Mus musculus Cox5a Cytochrome c oxidase subunit 5A, mitochondrial (entries 1 to 281 of 562)

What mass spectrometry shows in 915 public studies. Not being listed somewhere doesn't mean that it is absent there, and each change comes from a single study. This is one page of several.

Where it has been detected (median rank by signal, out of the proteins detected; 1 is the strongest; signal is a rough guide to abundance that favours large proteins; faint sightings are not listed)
  intestinal epithelial cells	no. 29 of 7300 (1 study)
  hippocampal CA pyramidal cell layer	no. 43 of 3800 (1 study)
  heart	no. 44 of 3300 (39 studies, middle half 34 to 84)
  right ventricle	no. 62 of 4800 (4 studies, 25 to 450)
  dentate gyrus granule cell layer	no. 61 of 3700 (1 study)
  Y1 cells	no. 64 of 3400 (1 study)
  Hoxb8 progenitor cells	no. 79 of 4800 (1 study)
  gonadal white adipocytes	no. 110 of 7600 (1 study)
  Purkinje cells	no. 68 of 2600 (1 study)
  dentate gyrus	no. 82 of 3800 (2 studies, 24 to 140)
  pelvis	no. 100 of 6100 (1 study)
  forearm bone	no. 110 of 6400 (1 study)
  hepatocytes	no. 82 of 3600 (6 studies, 39 to 1200)
  splenic red pulp macrophages	no. 110 of 6400 (1 study)
  colon epithelium (Mus musculus with Citrobacter rodentium)	no. 110 of 6300 (1 study)
  renal proximal tubule cells	no. 67 of 2000 (1 study)
  muscle-tendon junction	no. 89 of 3400 (1 study)
  olfactory bulb	no. 94 of 3600 (3 studies, 28 to 1500)
  cardiomyocytes	no. 62 of 1600 (4 studies, 31 to 600)
  Hoxb8-derived neutrophils	no. 100 of 3900 (1 study)
  circle of Willis	no. 100 of 4000 (1 study)
  mast cells	no. 130 of 6600 (1 study)
  cardiac outflow tract	no. 130 of 6200 (1 study)
  left ventricle	no. 110 of 4700 (6 studies, 25 to 760)
  round spermatids	no. 130 of 6100 (2 studies, 89 to 170)
  frontal cortex	no. 110 of 4200 (3 studies, 64 to 1500)
  adipose tissue	no. 130 of 6500 (1 study)
  stomach	no. 150 of 7700 (3 studies, 37 to 170)
  large intestine	no. 150 of 7300 (1 study)
  embryonic cerebral cortex	no. 150 of 6200 (2 studies, 120 to 170)
  astrocytes	no. 160 of 6800 (2 studies, 49 to 270)
  hypothalamus	no. 140 of 5000 (8 studies, middle half 110 to 240)
  skeletal muscle	no. 110 of 3000 (18 studies, middle half 74 to 220)
  cecum	no. 130 of 4200 (1 study)
  brown adipose tissue	no. 130 of 3800 (12 studies, middle half 94 to 280)
  brain endothelial cells	no. 140 of 4300 (5 studies, 44 to 1200)
  tibialis anterior muscle	no. 94 of 1900 (4 studies, 71 to 390)
  small intestine	no. 170 of 6000 (2 studies, 54 to 280)
  motor cortex	no. 99 of 2100 (1 study)
  Renca cells	no. 67 of 920 (1 study)
  heart infarct border zone	no. 120 of 2900 (1 study)
  gastrocnemius muscle	no. 110 of 2300 (8 studies, middle half 96 to 140)
  jejunum	no. 170 of 5400 (3 studies, 93 to 510)
  gastric epithelial cells	no. 160 of 4400 (1 study)
  bone marrow-derived dendritic cells (Mus musculus with Murine coronavirus)	no. 120 of 2600 (1 study)
  pluripotent stem cells	no. 200 of 7000 (1 study)
  EpH4 cells	no. 110 of 1800 (1 study)
  kidney cortex	no. 110 of 1800 (1 study)
  calvaria	no. 170 of 4600 (1 study)
  soleus muscle	no. 130 of 2700 (9 studies, middle half 98 to 260)
  cortical cultures (Mus musculus with Human alphaherpesvirus 1)	no. 160 of 4100 (1 study)
  skeletal muscle fibers	no. 100 of 1500 (3 studies, 55 to 650)
  cortical cultures	no. 140 of 2700 (2 studies, 120 to 160)
  pancreatic epithelial cells	no. 200 of 5400 (1 study)
  spleen T cells	no. 160 of 3300 (1 study)
  brain	no. 180 of 4400 (44 studies, middle half 120 to 500)
  Hoxb8-derived macrophages	no. 200 of 5100 (2 studies, 160 to 230)
  pancreatic cancer cells	no. 230 of 7100 (1 study)
  colon enterocytes	no. 110 of 1500 (1 study)
  gonadal adipose tissue	no. 230 of 6400 (1 study)
  colon absorptive progenitor cells	no. 120 of 1600 (1 study)
  primary myoblasts	no. 210 of 5000 (2 studies, 200 to 220)
  spinal cord	no. 170 of 3300 (6 studies, 90 to 1600)
  liver sinusoidal endothelial cells	no. 250 of 6500 (1 study)
  striatum	no. 210 of 4600 (10 studies, middle half 100 to 490)
  subcutaneous white adipose tissue	no. 250 of 6100 (3 studies, 130 to 300)
  C2C12 myotubes	no. 190 of 3700 (4 studies, 75 to 720)
  extensor digitorum longus muscle	no. 190 of 3400 (2 studies, 160 to 220)
  femur	no. 200 of 3700 (2 studies, 97 to 300)
  LM3 cells	no. 250 of 5800 (1 study)
  γδT17 cells	no. 260 of 6100 (1 study)
  triceps brachii muscle	no. 150 of 2000 (1 study)
  microglia	no. 250 of 5600 (10 studies, middle half 190 to 640)
  cerebellum	no. 200 of 3500 (12 studies, middle half 110 to 820)
  calvarial osteoblasts	no. 230 of 4800 (1 study)
  hippocampus	no. 210 of 4100 (45 studies, middle half 150 to 470)
  kidney glomerulus	no. 320 of 8800 (1 study)
  immortalized bone marrow-derived macrophages	no. 230 of 4400 (5 studies, 170 to 540)
  quadriceps muscle	no. 190 of 3100 (3 studies, 100 to 350)
  kidney	no. 240 of 4600 (29 studies, middle half 97 to 380)
  cerebral cortex	no. 240 of 4500 (15 studies, middle half 100 to 660)
  cultured hippocampal neurons	no. 240 of 4400 (1 study)
  heart left ventricle	no. 200 of 2900 (7 studies, 25 to 740)
  colon	no. 230 of 3700 (10 studies, middle half 150 to 420)
  hematopoietic progenitor cells	no. 300 of 6600 (1 study)
  sperm	no. 240 of 4200 (3 studies, 24 to 290)
  Hepa 1-6 cells	no. 300 of 6100 (2 studies, 230 to 360)
  intestinal organoids	no. 260 of 4600 (3 studies, 99 to 500)
  osteoclasts	no. 220 of 3400 (1 study)
  macrophages	no. 290 of 5500 (2 studies, 200 to 370)
  colon crypt stem cells	no. 160 of 1600 (1 study)
  colon epithelial cells	no. 270 of 4700 (5 studies, 70 to 560)
  small cell lung cancer cells	no. 300 of 5700 (1 study)
  cortico-hippocampal neurons	no. 240 of 3800 (1 study)
  thymus	no. 360 of 7800 (3 studies, 350 to 1200)
  prefrontal cortex	no. 300 of 5600 (4 studies, 150 to 1100)
  neural retina	no. 320 of 6200 (2 studies, 130 to 510)
  BMA3.1A7 cells	no. 300 of 5500 (1 study)
  LSK hematopoietic stem and progenitor cells	no. 160 of 1500 (1 study)
  fetal liver HSPCs	no. 250 of 3800 (1 study)
  peritoneal macrophages	no. 340 of 6800 (1 study)
  epididymal white adipose tissue	no. 300 of 4800 (5 studies, 160 to 1600)
  colonic mucus	no. 170 of 1500 (1 study)
  muscle	no. 260 of 3500 (3 studies, 190 to 350)
  liver	no. 290 of 4500 (96 studies, middle half 150 to 530)
  retina	no. 270 of 3800 (14 studies, middle half 160 to 730)
  intestine	no. 340 of 6000 (4 studies, 29 to 690)
  spleen	no. 360 of 6400 (10 studies, middle half 260 to 730)
  thalamus	no. 320 of 5200 (2 studies, 200 to 440)
  intestinal juice	no. 86 of 360 (1 study)
  nucleus accumbens	no. 190 of 1700 (4 studies, 120 to 1500)
  Neuro-2a cells	no. 330 of 5200 (4 studies, 150 to 1300)
  rectus femoris muscle	no. 240 of 2700 (1 study)
  mixed forebrain culture	no. 270 of 3300 (1 study)
  aorta	no. 250 of 2800 (6 studies, 64 to 1600)
  gonadal white adipose tissue	no. 160 of 1000 (1 study)
  glomerulus	no. 310 of 4200 (5 studies, 110 to 1700)
  diaphragm	no. 390 of 6100 (1 study)
  cortex	no. 250 of 2500 (5 studies, 120 to 760)
  CD4+ T cells	no. 410 of 6600 (8 studies, middle half 290 to 2100)
  colon secretory progenitor cells	no. 170 of 1100 (1 study)
  blastocyst	no. 330 of 4200 (5 studies, 250 to 870)
  bone marrow-derived dendritic cells	no. 280 of 2900 (2 studies, 100 to 450)
  proximal colon	no. 400 of 5900 (1 study)
  ventral tegmental area	no. 300 of 3200 (1 study)
  intestinal crypts	no. 330 of 3800 (2 studies, 14 to 640)
  lung	no. 410 of 5700 (19 studies, middle half 270 to 590)
  bone marrow-derived macrophages	no. 330 of 3500 (12 studies, middle half 170 to 650)
  ventral mesencephalon	no. 210 of 1500 (1 study)
  type II pneumocytes	no. 220 of 1600 (1 study)
  distal colon	no. 430 of 6000 (1 study)
  caudate putamen	no. 220 of 1500 (1 study)
  liver-recruited macrophages	no. 390 of 4600 (1 study)
  medial forebrain bundle	no. 230 of 1500 (1 study)
  spermatocytes	no. 500 of 7000 (1 study)
  full-grown oocytes	no. 280 of 2200 (1 study)
  ileum (Mus musculus with Schistosoma mansoni)	no. 200 of 1100 (1 study)
  bone marrow-derived macrophages (Mus musculus with Mycobacterium avium)	no. 280 of 2100 (1 study)
  cortical neurons	no. 420 of 4900 (9 studies, middle half 300 to 890)
  small intestine epithelium	no. 400 of 4200 (2 studies, 73 to 720)
  submandibular gland	no. 380 of 3900 (1 study)
  skin	no. 310 of 2600 (3 studies, 300 to 680)
  GT1-7 cells	no. 380 of 3700 (1 study)
  prostate	no. 350 of 3100 (2 studies, 300 to 390)
  granulosa cells	no. 360 of 3200 (1 study)
  sublingual gland	no. 390 of 3900 (1 study)
  spinal cord stem cell cultures	no. 560 of 7700 (1 study)
  neural stem cells	no. 400 of 4000 (3 studies, 400 to 650)
  RAW264.7 cells	no. 460 of 5100 (4 studies, 140 to 560)
  3T3-L1 adipocytes	no. 350 of 3000 (1 study)
  kidney abscess (Mus musculus with Staphylococcus aureus)	no. 300 of 2100 (1 study)
  bone marrow pro/pre-B cells	no. 420 of 4200 (1 study)
  colon tuft cells	no. 190 of 830 (1 study)
  pulmonary artery smooth muscle cells	no. 310 of 2200 (1 study)
  AML cells	no. 500 of 5600 (1 study)
  bone marrow	no. 350 of 2600 (5 studies, 260 to 1600)
  Pfa1 cells	no. 440 of 4100 (1 study)
  cardiac endothelial cells	no. 320 of 2100 (1 study)
  MutuDC cells	no. 550 of 6400 (1 study)
  ovary	no. 570 of 6900 (2 studies, 210 to 940)
  alveolar macrophages	no. 440 of 4000 (1 study)
  back skin	no. 430 of 3600 (1 study)
  kidney medullary cells	no. 470 of 4200 (1 study)
  MII oocytes	no. 440 of 3800 (4 studies, 130 to 3100)
  bone marrow monocytes	no. 470 of 4100 (1 study)
  corpus callosum	no. 530 of 5100 (2 studies, 120 to 940)
  embryonic stem cells	no. 530 of 4900 (24 studies, middle half 350 to 800)
  iKras PDAC cells	no. 540 of 5100 (1 study)
  monocytic MDSCs	no. 330 of 1900 (1 study)
  embryo	no. 560 of 5400 (2 studies, 380 to 730)
  pancreatic islets	no. 580 of 5700 (6 studies, 110 to 2900)
  peritoneal exudate cells	no. 540 of 4700 (1 study)
  dorsal root ganglion	no. 690 of 7900 (3 studies, 540 to 990)
  1-cell embryo	no. 350 of 2000 (2 studies, 340 to 360)
  AML12 cells	no. 500 of 4100 (3 studies, 360 to 740)
  flexor digitorum brevis muscle	no. 320 of 1700 (1 study)
  Ba/F3 cells	no. 570 of 4900 (3 studies, 540 to 880)
  blood progenitor cells	no. 750 of 8300 (1 study)
  splenic CD4+ T cells	no. 340 of 1700 (1 study)
  abscess interface (Mus musculus with Staphylococcus aureus)	no. 390 of 2200 (1 study)
  gastruloids	no. 590 of 5000 (1 study)
  RIL-175 cells	no. 360 of 1900 (1 study)
  fibroblasts	no. 670 of 6400 (2 studies, 280 to 1100)
  seminal vesicle	no. 200 of 560 (1 study)
  bone marrow neutrophils	no. 520 of 3700 (2 studies, 130 to 900)
  embryonic heart ventricle	no. 190 of 500 (1 study)
  intestinal dendritic cells	no. 200 of 580 (1 study)
  CD8+ T cells	no. 690 of 6500 (15 studies, middle half 470 to 860)
  middle cerebral artery	no. 280 of 1100 (1 study)
  activated B cells	no. 760 of 7800 (2 studies, 610 to 920)
  forepaw	no. 520 of 3500 (1 study)
  pancreas	no. 620 of 4800 (4 studies, 260 to 1300)
  hippocampal neurons	no. 770 of 7300 (2 studies, 180 to 1400)
  peritoneal mast cells	no. 640 of 4700 (1 study)
  8-cell embryo	no. 450 of 2400 (3 studies, 350 to 750)
  testis	no. 640 of 4800 (10 studies, middle half 260 to 1800)
  intestinal villus	no. 300 of 1000 (1 study)
  BV-2 cells	no. 730 of 6000 (5 studies, 230 to 750)
  mIMCD-3 cells	no. 680 of 5100 (2 studies, 560 to 790)
  blood basophils	no. 580 of 3700 (1 study)
  marginal zone B cells	no. 670 of 4900 (1 study)
  hematopoietic stem cells	no. 680 of 5100 (2 studies, 570 to 790)
  splenic marginal zone B cells	no. 670 of 4900 (1 study)
  suprachiasmatic nucleus	no. 370 of 1500 (1 study)
  metaphase II oocytes	no. 400 of 1600 (1 study)
  KP-1 cells	no. 590 of 3600 (1 study)
  spermatogonia	no. 770 of 5900 (2 studies, 240 to 1300)
  urine	no. 450 of 2000 (1 study)
  lung tumor	no. 710 of 5000 (2 studies, 400 to 1000)
  oocytes	no. 460 of 2000 (7 studies, 52 to 680)
  retinal progenitor cells	no. 700 of 4700 (1 study)
  morula	no. 500 of 2400 (4 studies, 220 to 740)
  2-cell embryo	no. 440 of 1800 (2 studies, 400 to 480)
  oocytes and preimplantation embryos	no. 530 of 2600 (1 study)
  heart endothelial cells	no. 300 of 820 (1 study)
  reprogrammed hepatocytes	no. 650 of 3800 (1 study)
  aortic arch	no. 470 of 1900 (2 studies, 190 to 750)
  aortic root	no. 530 of 2400 (1 study)
  primary neurons	no. 760 of 5000 (2 studies, 460 to 1100)
  tendon	no. 590 of 3000 (2 studies, 230 to 950)
  hippocampal slice culture	no. 460 of 1800 (1 study)
  KPK cells	no. 660 of 3700 (1 study)
  IMG microglial cells	no. 970 of 7700 (2 studies, 730 to 1200)
  preosteoclasts	no. 820 of 5600 (1 study)
  Hoxb8-FL cells	no. 570 of 2600 (1 study)
  NIH-3T3 cells	no. 730 of 4300 (9 studies, middle half 530 to 860)
  intestinal smooth muscle	no. 350 of 960 (1 study)
  natural killer cells	no. 770 of 4600 (2 studies, 360 to 1200)
  embryonic fibroblasts	no. 830 of 5300 (26 studies, middle half 490 to 1300)
  trachea	no. 410 of 1300 (1 study)
  sciatic nerve	no. 920 of 6400 (5 studies, 180 to 1400)
  leukemia stem cells	no. 900 of 6100 (2 studies, 540 to 1200)
  bone marrow inflammatory monocytes	no. 980 of 6700 (1 study)
  pre-B cells	no. 660 of 3000 (2 studies, 260 to 1100)
  muscle stem cells	no. 920 of 5900 (2 studies, 860 to 980)
  head	no. 920 of 5800 (1 study)
  cortical neurons (Mus musculus with West Nile virus)	no. 840 of 4800 (1 study)
  intestinal crypt (Paneth cell-enriched)	no. 380 of 1000 (1 study)
  right atrium	no. 910 of 5500 (2 studies, 110 to 1700)
  J774A.1 cells	no. 950 of 5900 (1 study)
  dorsal root ganglion macrophages	no. 540 of 1900 (1 study)
  MIN6 cells	no. 1200 of 8300 (1 study)
  preMegE bone marrow progenitors	no. 820 of 4200 (1 study)
  lung fibroblasts	no. 1100 of 7100 (1 study)
  preCFU-E bone marrow progenitors	no. 840 of 4400 (1 study)
  activated T cells	no. 600 of 2300 (1 study)
  NCU10K cells	no. 760 of 3600 (1 study)
  cecal submucosal edema	no. 580 of 2100 (1 study)
  pericytes	no. 910 of 5000 (1 study)
  4-cell embryo	no. 540 of 1700 (4 studies, 350 to 700)
  bEnd.3 cells	no. 950 of 5300 (2 studies, 830 to 1100)
  activated splenocytes	no. 930 of 5000 (1 study)
  T cells	no. 950 of 5100 (4 studies, 680 to 2200)
  kidney tubules	no. 1100 of 6100 (2 studies, 19 to 2100)
  subcutaneous adipose tissue	no. 1100 of 6200 (2 studies, 880 to 1300)
  ileum	no. 550 of 1600 (3 studies, 190 to 630)
  neuroblastoma tumor	no. 1300 of 8200 (2 studies, 890 to 1600)
  cytotoxic T cells	no. 1100 of 6600 (5 studies, 460 to 3200)
  B cells	no. 970 of 4700 (2 studies, 840 to 1100)
  cochlea	no. 510 of 1300 (1 study)
  visceral adipose tissue	no. 1200 of 6300 (2 studies, 760 to 1600)
  skin fibroblasts	no. 1100 of 5400 (1 study)
  spinal cord macrophages	no. 1400 of 8400 (1 study)
  neocortex	no. 1100 of 5100 (1 study)
  primary hepatocytes	no. 1100 of 4900 (2 studies, 11 to 2100)
  somites	no. 1300 of 7500 (1 study)
  lacrimal gland	no. 590 of 1500 (1 study)
  anterior presomitic mesoderm	no. 1300 of 7500 (1 study)
  mesangial cells	no. 920 of 3500 (1 study)
  small mesenteric artery	no. 520 of 1100 (1 study)
  tail tendon	no. 760 of 2300 (1 study)
  forebrain	no. 1100 of 4700 (2 studies, 250 to 1900)
  E0771 cells	no. 1300 of 6000 (1 study)
  CT26 cells	no. 760 of 2100 (1 study)
  T-cell blasts	no. 1100 of 4100 (1 study)
  kidney (Mus musculus with Mouse kidney parvovirus)	no. 780 of 2100 (1 study)
  Pfa1 embryonic fibroblasts	no. 920 of 2800 (1 study)
  pancreatic ductal adenocarcinoma xenograft (Homo sapiens with Mus musculus)	no. 930 of 2800 (1 study)
  hepatoma cells	no. 1700 of 8600 (1 study)
  paw skin	no. 1500 of 6900 (2 studies, 1000 to 2000)
  glomerular endothelial cells	no. 1200 of 4000 (1 study)